Title: GLY3 – Persulfide dioxygenase ETHE1 homolog, mitochondrial in Arabidopsis thaliana

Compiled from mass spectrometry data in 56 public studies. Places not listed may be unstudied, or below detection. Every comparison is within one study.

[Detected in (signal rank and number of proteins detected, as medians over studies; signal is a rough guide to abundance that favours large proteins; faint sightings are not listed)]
* leaf epidermis | rank 460 of 3700 (1 study)
* leaf epidermis (Arabidopsis thaliana with Fusarium graminearum) | rank 460 of 3600 (1 study)
* leaf trichomes | rank 270 of 940 (1 study)
* root | rank 750 of 4800 (7 studies, 200 to 980)
* seedling | rank 1000 of 4300 (17 studies, middle half 810 to 1400)
* whole plant | rank 1400 of 4600 (5 studies, 1000 to 2500)
* leaf | rank 1100 of 2700 (12 studies, middle half 890 to 1400)
* shoot | rank 1700 of 5200 (4 studies, 640 to 2400)
* rosette | rank 1400 of 3100 (4 studies, 830 to 1900)
* cell suspension culture | rank 1800 of 4800 (1 study)
* mature pollen | rank 1700 of 3700 (1 study)
* dry seed | rank 1500 of 2800 (1 study)
* cultured cells | rank 2100 of 5100 (2 studies, 1800 to 2400)
* seed | rank 3100 of 7800 (1 study)

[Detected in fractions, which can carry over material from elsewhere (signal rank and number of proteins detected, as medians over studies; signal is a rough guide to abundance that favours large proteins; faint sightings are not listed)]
* hypocotyl, cytosol | rank 420 of 2900 (1 study)
* leaf apoplast, apoplastic fluid (Arabidopsis thaliana with Albugo laibachii) | rank 500 of 2000 (1 study)
* leaf apoplast, apoplastic fluid | rank 530 of 1800 (1 study)
* seed, polysomes | rank 1400 of 6400 (1 study)
* seed, monosomes | rank 1600 of 6300 (1 study)

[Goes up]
* amiNAA10 knockdown vs wild type [leaves of Arabidopsis thaliana]: 1.5× (n=3)
* 26 h vs 6 h after imbibition [seeds of Arabidopsis thaliana Col-0]: 4.7× (n=3)
* 48 h vs 26 h after imbibition [seeds of Arabidopsis thaliana Col-0]: 1.7× (n=3)
* Cvi-0 vs Col-0, imbibed seeds, monosomal fraction [seeds of Arabidopsis thaliana accession Cvi-0 vs seeds of Arabidopsis thaliana accession Col-0]: 2× (n=3)
* 150 mM NaCl for 2 days vs untreated, in Col-0 [seedlings of Arabidopsis thaliana Col-0]: 1.6× (n=3)
* var1-1 mutant vs wild type, under cold stress at 12 °C [whole Arabidopsis thaliana plants]: 2× (n=3)
* carbon starvation vs control with carbon [Arabidopsis thaliana Col-0 plants]: 3.9× (n=4)
* carbon starvation vs control with carbon, in atg5 knockout [Arabidopsis thaliana plants]: 5.9× (n=4)
* carbon starvation vs control with carbon, in atg7 knockout [Arabidopsis thaliana plants]: 5× (n=4)
* nitrogen starvation vs control with nitrogen, in atg7 knockout [Arabidopsis thaliana plants]: 1.5× (n=4)
* carbon starvation vs control with carbon, in atg8 nine-gene mutant [Arabidopsis thaliana plants]: 5.1× (n=4)

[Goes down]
* G. diazotrophicus PAL5 volatiles (21 days) vs no volatiles [roots of Arabidopsis thaliana seedlings]: 1.6× (n=3)

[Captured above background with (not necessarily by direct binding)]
* IMTACT affinity-purified vs crude mitochondrial fraction, flower buds [mitochondria from flower buds of Arabidopsis thaliana expressing the IMTACT construct]: 2.1× (n=4)